AHCY (Adenosylhomocysteinase) in Oryctolagus cuniculus [G1SVH0]

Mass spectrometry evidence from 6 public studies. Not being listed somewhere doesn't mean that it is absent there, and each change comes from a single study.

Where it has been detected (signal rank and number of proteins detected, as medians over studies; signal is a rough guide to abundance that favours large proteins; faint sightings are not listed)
- liver (Oryctolagus cuniculus with Rabbit haemorrhagic disease virus) — rank 16 of 1200 (1 study)
- liver — rank 52 of 800 (3 studies, 33 to 55)
- heart left ventricle — rank 450 of 4300 (1 study)
- seminal plasma — rank 250 of 460 (1 study)

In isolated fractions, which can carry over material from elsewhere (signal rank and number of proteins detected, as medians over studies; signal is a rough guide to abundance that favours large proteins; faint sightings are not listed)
- brain, extracellular vesicles — rank 160 of 1600 (1 study)